# Bordetella pertussis BP3754 Glutamate synthase [NADPH] small chain

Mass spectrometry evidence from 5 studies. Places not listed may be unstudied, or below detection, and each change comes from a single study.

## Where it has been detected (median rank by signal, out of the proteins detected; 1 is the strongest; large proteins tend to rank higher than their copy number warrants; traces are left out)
  cultured cells	rank 240 of 1500 (3 studies, 130 to 1400)

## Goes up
  hfq deletion vs wild type, both in iron-replete medium, in Bordetella pertussis Tohama I cultured in Steiner-Scholte medium: 2.7x (n=4)
  18 h 45 min vs 12 h of batch culture, in Bordetella pertussis Tohama I cells from batch bioreactor cultures in chemically defined Stainer-Scholte-derived medium: 1.6x (n=3)

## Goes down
  iron-depleted vs iron-replete medium, wild type, in Bordetella pertussis Tohama I cultured in Steiner-Scholte medium: 6x (n=4)
  iron-depleted vs iron-replete medium, hfq mutant, in Bordetella pertussis Tohama I cultured in Steiner-Scholte medium: 8.9x (n=4)